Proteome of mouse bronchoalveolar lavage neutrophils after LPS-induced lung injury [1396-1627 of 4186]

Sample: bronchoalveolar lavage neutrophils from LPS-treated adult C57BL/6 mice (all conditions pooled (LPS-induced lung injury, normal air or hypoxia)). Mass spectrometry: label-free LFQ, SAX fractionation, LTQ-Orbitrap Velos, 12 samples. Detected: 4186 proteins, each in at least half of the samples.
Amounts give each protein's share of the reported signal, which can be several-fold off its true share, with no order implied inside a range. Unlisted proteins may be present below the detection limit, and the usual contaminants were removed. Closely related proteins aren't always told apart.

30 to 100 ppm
{"gene name": "Acad9", "name": "Complex I assembly factor ACAD9, mitochondrial"}
{"gene name": "Acox3", "name": "Peroxisomal acyl-coenzyme A oxidase 3"}
{"gene name": "Acp1", "name": "Low molecular weight phosphotyrosine protein phosphatase"}
{"gene name": "Acsl5", "name": "Long-chain-fatty-acid--CoA ligase 5"}
{"gene name": "Adk", "name": "Adenosine kinase"}
{"gene name": "Aimp2", "name": "Aminoacyl tRNA synthase complex-interacting multifunctional protein 2"}
{"gene name": "Aip", "name": "AH receptor-interacting protein"}
{"gene name": "Akap13", "name": "A-kinase anchor protein 13"}
{"gene name": "Amdhd2", "name": "N-acetylglucosamine-6-phosphate deacetylase"}
{"gene name": "Ampd2", "name": "AMP deaminase 2"}
{"gene name": "Ankrd22", "name": "Ankyrin repeat domain-containing protein 22"}
{"gene name": "Ano6", "name": "Anoctamin-6"}
{"gene name": "Anp32e", "name": "Acidic leucine-rich nuclear phosphoprotein 32 family member E"}
{"gene name": "Arfip1", "name": "Arfaptin-1"}
{"gene name": "Arhgap30", "name": "Rho GTPase-activating protein 30"}
{"gene name": "Arl1", "name": "ADP-ribosylation factor-like protein 1"}
{"gene name": "Atox1", "name": "Copper transport protein ATOX1"}
{"gene name": "Atp6v1g1", "name": "V-type proton ATPase subunit G 1"}
{"gene name": "Baz1a", "name": "Bromodomain adjacent to zinc finger domain protein 1A"}
{"gene name": "Bclaf1", "name": "Bcl-2-associated transcription factor 1"}
{"gene name": "Bid", "name": "BH3-interacting domain death agonist"}
{"gene name": "Brd3", "name": "Bromodomain-containing protein 3"}
{"gene name": "Brd4", "name": "Bromodomain-containing protein 4"}
{"gene name": "Bsg", "name": "Basigin"}
{"gene name": "Bst1", "name": "ADP-ribosyl cyclase/cyclic ADP-ribose hydrolase 2"}
{"gene name": "Btf3l4", "name": "Transcription factor BTF3 homolog 4"}
{"gene name": "Bud31", "name": "Protein BUD31 homolog"}
{"gene name": "C1qbp", "name": "Complement component 1 Q subcomponent-binding protein, mitochondrial"}
{"gene name": "Cars1", "name": "Cysteine--tRNA ligase, cytoplasmic"}
{"gene name": "Casp8", "name": "Caspase-8"}
{"gene name": "Cbr2", "name": "Carbonyl reductase [NADPH] 2"}
{"gene name": "Cd101", "name": "Immunoglobulin superfamily member 2"}
{"gene name": "Cdk2", "name": "Cyclin-dependent kinase 2"}
{"gene name": "Cds2", "name": "Phosphatidate cytidylyltransferase 2"}
{"gene name": "Celf2", "name": "CUGBP Elav-like family member 2"}
{"gene name": "Chdh", "name": "Choline dehydrogenase, mitochondrial"}
{"gene name": "Chmp2a", "name": "Charged multivesicular body protein 2a"}
{"gene name": "Chordc1", "name": "Cysteine and histidine-rich domain-containing protein 1"}
{"gene name": "Cisd2", "name": "CDGSH iron-sulfur domain-containing protein 2"}
{"gene name": "Cox5a", "name": "Cytochrome c oxidase subunit 5A, mitochondrial"}
{"gene name": "Cpsf1", "name": "Cleavage and polyadenylation specificity factor subunit 1"}
{"gene name": "Cpsf6", "name": "Cleavage and polyadenylation specificity factor subunit 6"}
{"gene name": "Crocc", "name": "Rootletin"}
{"gene name": "Csnk2a2", "name": "Casein kinase II subunit alpha'"}
{"gene name": "Cstf3", "name": "Cleavage stimulation factor subunit 3"}
{"gene name": "Ctps1", "name": "CTP synthase 1"}
{"gene name": "Ctsa", "name": "Lysosomal protective protein"}
{"gene name": "Ctsc", "name": "Dipeptidyl peptidase 1"}
{"gene name": "Cycs", "name": "Cytochrome c, somatic"}
{"gene name": "Cyfip1", "name": "Cytoplasmic FMR1-interacting protein 1"}
{"gene name": "Cyp4f3", "name": "Cytochrome P450 4F3"}
{"gene name": "Cyth4", "name": "Cytohesin-4"}
{"gene name": "Czib", "name": "CXXC motif containing zinc binding protein"}
{"gene name": "Dctn4", "name": "Dynactin subunit 4"}
{"gene name": "Ddx23", "name": "Probable ATP-dependent RNA helicase DDX23"}
{"gene name": "Dhrs9", "name": "Dehydrogenase/reductase SDR family member 9"}
{"gene name": "Dhx38", "name": "Pre-mRNA-splicing factor ATP-dependent RNA helicase PRP16"}
{"gene name": "Diaph2", "name": "Protein diaphanous homolog 2"}
{"gene name": "Dis3", "name": "Exosome complex exonuclease RRP44"}
{"gene name": "Dnaja1", "name": "DnaJ homolog subfamily A member 1"}
{"gene name": "Dnajc5", "name": "DnaJ homolog subfamily C member 5"}
{"gene name": "Dnm1l", "name": "Dynamin-1-like protein"}
{"gene name": "Dnmt1", "name": "DNA (cytosine-5)-methyltransferase 1"}
{"gene name": "Dynll2", "name": "Dynein light chain 2, cytoplasmic"}
{"gene name": "Eci1", "name": "Enoyl-CoA delta isomerase 1, mitochondrial"}
{"gene name": "Ehd4", "name": "EH domain-containing protein 4"}
{"gene name": "Eif4a2", "name": "Eukaryotic initiation factor 4A-II"}
{"gene name": "Eif4b", "name": "Eukaryotic translation initiation factor 4B"}
{"gene name": "Eif5b", "name": "Eukaryotic translation initiation factor 5B"}
{"gene name": "Elob", "name": "Elongin-B"}
{"gene name": "Exoc2", "name": "Exocyst complex component 2"}
{"gene name": "Exoc7", "name": "Exocyst complex component 7"}
{"gene name": "Fam98b", "name": "Protein FAM98B"}
{"gene name": "Fcn2", "name": "Ficolin-2"}
{"gene name": "Fgfr1op2", "name": "FGFR1 oncogene partner 2 homolog"}
{"gene name": "Galk1", "name": "Galactokinase"}
{"gene name": "Gatd1", "name": "Glutamine amidotransferase-like class 1 domain-containing protein 1"}
{"gene name": "Get3", "name": "ATPase GET3"}
{"gene name": "Gga1", "name": "ADP-ribosylation factor-binding protein GGA1"}
{"gene name": "Golgb1", "name": "Golgin B1"}
{"gene name": "Grhpr", "name": "Glyoxylate reductase/hydroxypyruvate reductase"}
{"gene name": "Gspt1", "name": "Eukaryotic peptide chain release factor GTP-binding subunit ERF3A"}
{"gene name": "H6pd", "name": "GDH/6PGL endoplasmic bifunctional protein"}
{"gene name": "Hcar2", "name": "Hydroxycarboxylic acid receptor 2"}
{"gene name": "Hdlbp", "name": "Vigilin"}
{"gene name": "Hmgn5", "name": "High mobility group nucleosome-binding domain-containing protein 5"}
{"gene name": "Hnrnpdl", "name": "Heterogeneous nuclear ribonucleoprotein D-like"}
{"gene name": "Huwe1", "name": "E3 ubiquitin-protein ligase HUWE1"}
{"gene name": "Idh3a", "name": "Isocitrate dehydrogenase [NAD] subunit alpha, mitochondrial"}
{"gene name": "Ikbke", "name": "Inhibitor of nuclear factor kappa-B kinase subunit epsilon"}
{"gene name": "Irak3", "name": "Interleukin-1 receptor-associated kinase 3"}
{"gene name": "Irak4", "name": "Interleukin-1 receptor-associated kinase 4"}
{"gene name": "Isg20", "name": "Interferon-stimulated gene 20 kDa protein"}
{"gene name": "Isyna1", "name": "Inositol-3-phosphate synthase 1"}
{"gene name": "Itgb1", "name": "Integrin beta-1"}
{"gene name": "Itsn2", "name": "Intersectin-2"}
{"gene name": "Kiaa0513", "name": "Uncharacterized protein KIAA0513"}
{"gene name": "Kif4", "name": "Chromosome-associated kinesin KIF4"}
{"gene name": "Lamtor1", "name": "Ragulator complex protein LAMTOR1"}
{"gene name": "Lamtor3", "name": "Ragulator complex protein LAMTOR3"}
{"gene name": "Lcp2", "name": "Lymphocyte cytosolic protein 2"}
{"gene name": "Lilrb4a", "name": "Leukocyte immunoglobulin-like receptor subfamily B member 4A"}
{"gene name": "Lonp1", "name": "Lon protease homolog, mitochondrial"}
{"gene name": "Lrrc47", "name": "Leucine-rich repeat-containing protein 47"}
{"gene name": "Lsm8", "name": "U6 snRNA-associated Sm-like protein LSm8"}
{"gene name": "Luc7l3", "name": "Luc7-like protein 3"}
{"gene name": "Lxn", "name": "Latexin"}
{"gene name": "Lyst", "name": "Lysosomal-trafficking regulator"}
{"gene name": "Macf1", "name": "Microtubule-actin cross-linking factor 1, isoforms 1/2/3/4"}
{"gene name": "Man2b2", "name": "Epididymis-specific alpha-mannosidase"}
{"gene name": "Manba", "name": "Beta-mannosidase"}
{"gene name": "Map4k1", "name": "Mitogen-activated protein kinase kinase kinase kinase 1"}
{"gene name": "Map4k2", "name": "Mitogen-activated protein kinase kinase kinase kinase 2"}
{"gene name": "Mat2b", "name": "Methionine adenosyltransferase 2 subunit beta"}
{"gene name": "Mcts1", "name": "Malignant T-cell-amplified sequence 1"}
{"gene name": "Metap2", "name": "Methionine aminopeptidase 2"}
{"gene name": "Mmp8", "name": "Neutrophil collagenase"}
{"gene name": "Mpc2", "name": "Mitochondrial pyruvate carrier 2"}
{"gene name": "Mpi", "name": "Mannose-6-phosphate isomerase"}
{"gene name": "Mri1", "name": "Methylthioribose-1-phosphate isomerase"}
{"gene name": "Mtrex", "name": "Exosome RNA helicase MTR4"}
{"gene name": "Mug1", "name": "Murinoglobulin-1"}
{"gene name": "Myo1c", "name": "Unconventional myosin-Ic"}
{"gene name": "Naa15", "name": "N-alpha-acetyltransferase 15, NatA auxiliary subunit"}
{"gene name": "Naa50", "name": "N-alpha-acetyltransferase 50"}
{"gene name": "Nadk2", "name": "NAD kinase 2, mitochondrial"}
{"gene name": "Ncapg", "name": "Non-SMC condensin I complex, subunit G"}
{"gene name": "Ncstn", "name": "Nicastrin"}
{"gene name": "Nelfb", "name": "Negative elongation factor B"}
{"gene name": "Nlrx1", "name": "NLR family member X1"}
{"gene name": "Nme1", "name": "Nucleoside diphosphate kinase A"}
{"gene name": "Nmral1", "name": "NmrA-like family domain-containing protein 1"}
{"gene name": "Nomo1", "name": "BOS complex subunit NOMO1"}
{"gene name": "Nploc4", "name": "Nuclear protein localization protein 4 homolog"}
{"gene name": "Nt5dc1", "name": "5'-nucleotidase domain-containing protein 1"}
{"gene name": "Nup107", "name": "Nuclear pore complex protein Nup107"}
{"gene name": "Nup133", "name": "Nuclear pore complex protein Nup133"}
{"gene name": "Osbpl9", "name": "Oxysterol-binding protein-related protein 9"}
{"gene name": "Pdcl3", "name": "Phosducin-like protein 3"}
{"gene name": "Pdha1", "name": "Pyruvate dehydrogenase E1 component subunit alpha, somatic form, mitochondrial"}
{"gene name": "Pdlim7", "name": "PDZ and LIM domain protein 7"}
{"gene name": "Pik3ap1", "name": "Phosphoinositide 3-kinase adapter protein 1"}
{"gene name": "Pik3cb", "name": "Phosphatidylinositol 4,5-bisphosphate 3-kinase catalytic subunit beta isoform"}
{"gene name": "Pilra", "name": "Paired immunoglobulin-like type 2 receptor alpha"}
{"gene name": "Pitpnm1", "name": "Membrane-associated phosphatidylinositol transfer protein 1"}
{"gene name": "Plcl2", "name": "Inactive phospholipase C-like protein 2"}
{"gene name": "Pnp2", "name": "Purine nucleoside phosphorylase"}
{"gene name": "Polr2h", "name": "DNA-directed RNA polymerases I, II, and III subunit RPABC3"}
{"gene name": "Pon2", "name": "Serum paraoxonase/arylesterase 2"}
{"gene name": "Ppm1b", "name": "Protein phosphatase 1B"}
{"gene name": "Ppp1cc", "name": "Serine/threonine-protein phosphatase PP1-gamma catalytic subunit"}
{"gene name": "Ppp1r21", "name": "Protein phosphatase 1 regulatory subunit 21"}
{"gene name": "Prex1", "name": "Phosphatidylinositol 3,4,5-trisphosphate-dependent Rac exchanger 1 protein"}
{"gene name": "Prpf40a", "name": "Pre-mRNA-processing factor 40 homolog A"}
{"gene name": "Prpf6", "name": "Pre-mRNA-processing factor 6"}
{"gene name": "Prps1l1", "name": "ribose-phosphate diphosphokinase"}
{"gene name": "Prpsap2", "name": "Phosphoribosyl pyrophosphate synthase-associated protein 2"}
{"gene name": "Psat1", "name": "Phosphoserine aminotransferase"}
{"gene name": "Psip1", "name": "PC4 and SFRS1-interacting protein"}
{"gene name": "Psmb10", "name": "Proteasome subunit beta type-10"}
{"gene name": "Psmd7", "name": "26S proteasome non-ATPase regulatory subunit 7"}
{"gene name": "Pts", "name": "6-pyruvoyl tetrahydrobiopterin synthase"}
{"gene name": "Pycr3", "name": "Pyrroline-5-carboxylate reductase 3"}
{"gene name": "Q8WUR0", "name": "Protein C19orf12 homolog"}
{"gene name": "Qdpr", "name": "Dihydropteridine reductase"}
{"gene name": "Rab35", "name": "Ras-related protein Rab-35"}
{"gene name": "Rab43", "name": "Ras-related protein Rab-43"}
{"gene name": "Rae1", "name": "mRNA export factor"}
{"gene name": "Rala", "name": "Ras-related protein Ral-A"}
{"gene name": "Ralb", "name": "Ras-related protein Ral-B"}
{"gene name": "Ralgapb", "name": "Ral GTPase-activating protein subunit beta"}
{"gene name": "Ranbp3", "name": "Ran-binding protein 3"}
{"gene name": "Rap1a", "name": "Ras-related protein Rap-1A"}
{"gene name": "Rasa3", "name": "Ras GTPase-activating protein 3"}
{"gene name": "Rcsd1", "name": "CapZ-interacting protein"}
{"gene name": "Reep5", "name": "Receptor expression-enhancing protein 5"}
{"gene name": "Rel", "name": "Proto-oncogene c-Rel"}
{"gene name": "Retnlg", "name": "Resistin-like gamma"}
{"gene name": "Rin3", "name": "Ras and Rab interactor 3"}
{"gene name": "Ripk1", "name": "Receptor-interacting serine/threonine-protein kinase 1"}
{"gene name": "Rpl32", "name": "Large ribosomal subunit protein eL32"}
{"gene name": "Rpl36", "name": "Large ribosomal subunit protein eL36"}
{"gene name": "Rps10", "name": "Small ribosomal subunit protein eS10"}
{"gene name": "Rps17", "name": "Small ribosomal subunit protein eS17"}
{"gene name": "Rragc", "name": "Ras-related GTP-binding protein C"}
{"gene name": "Rsad2", "name": "S-adenosylmethionine-dependent nucleotide dehydratase RSAD2"}
{"gene name": "RTRAF", "name": "RNA transcription, translation and transport factor protein"}
{"gene name": "Sarnp", "name": "SAP domain-containing ribonucleoprotein"}
{"gene name": "Scfd1", "name": "Sec1 family domain-containing protein 1"}
{"gene name": "Scyl2", "name": "SCY1-like protein 2"}
{"gene name": "Sdcbp", "name": "Syntenin-1"}
{"gene name": "Sec11a", "name": "Signal peptidase complex catalytic subunit SEC11A"}
{"gene name": "Sec23ip", "name": "SEC23-interacting protein"}
{"gene name": "Sec63", "name": "Translocation protein SEC63 homolog"}
{"gene name": "Sephs2", "name": "Selenide, water dikinase 2"}
{"gene name": "Serpinc1", "name": "Antithrombin-III"}
{"gene name": "Sh2d3c", "name": "SH2 domain-containing protein 3C"}
{"gene name": "Smap2", "name": "Stromal membrane-associated protein 2"}
{"gene name": "Snf8", "name": "Vacuolar-sorting protein SNF8"}
{"gene name": "Snrpb/Snrpn", "name": "Small nuclear ribonucleoprotein-associated protein B"}
{"gene name": "Snx27", "name": "Sorting nexin-27"}
{"gene name": "Snx5", "name": "Sorting nexin-5"}
{"gene name": "Spag9", "name": "C-Jun-amino-terminal kinase-interacting protein 4"}
{"gene name": "Spn", "name": "Leukosialin"}
{"gene name": "Srp54", "name": "Signal recognition particle subunit SRP54"}
{"gene name": "Steap4", "name": "Metalloreductase STEAP4"}
{"gene name": "Stk17b", "name": "Serine/threonine-protein kinase 17B"}
{"gene name": "Syne3", "name": "Nesprin-3"}
{"gene name": "Tbc1d15", "name": "TBC1 domain family member 15"}
{"gene name": "Tbl1xr1", "name": "F-box-like/WD repeat-containing protein TBL1XR1"}
{"gene name": "Tcerg1", "name": "Transcription elongation regulator 1"}
{"gene name": "Thop1", "name": "Thimet oligopeptidase"}
{"gene name": "Tmed9", "name": "Transmembrane emp24 domain-containing protein 9"}
{"gene name": "Tnpo3", "name": "Transportin-3"}
{"gene name": "Trappc8", "name": "Trafficking protein particle complex 8"}
{"gene name": "Trrap", "name": "Transformation/transcription domain-associated protein"}
{"gene name": "Tst", "name": "Thiosulfate sulfurtransferase"}
{"gene name": "Tut7", "name": "Terminal uridylyltransferase 7"}
{"gene name": "Ube3c", "name": "Ubiquitin-protein ligase E3C"}
{"gene name": "Umps", "name": "Uridine 5'-monophosphate synthase"}
{"gene name": "Usp25", "name": "Ubiquitin carboxyl-terminal hydrolase 25"}
{"gene name": "Usp39", "name": "Ubiquitin carboxyl-terminal hydrolase 39"}
{"gene name": "Vapa", "name": "Vesicle-associated membrane protein-associated protein A"}
{"gene name": "Vapb", "name": "Vesicle-associated membrane protein-associated protein B"}
{"gene name": "Vps13c", "name": "Intermembrane lipid transfer protein VPS13C"}
{"gene name": "Vps28", "name": "Vacuolar protein sorting-associated protein 28 homolog"}
{"gene name": "Vsir", "name": "V-type immunoglobulin domain-containing suppressor of T-cell activation"}
{"gene name": "Xpnpep1", "name": "Xaa-Pro aminopeptidase 1"}
{"gene name": "Xpo7", "name": "Exportin-7"}
{"gene name": "Ylpm1", "name": "YLP motif-containing protein 1"}
{"gene name": "Zc3hav1", "name": "Zinc finger CCCH-type antiviral protein 1"}
{"gene name": "Zyx", "name": "Zyxin"}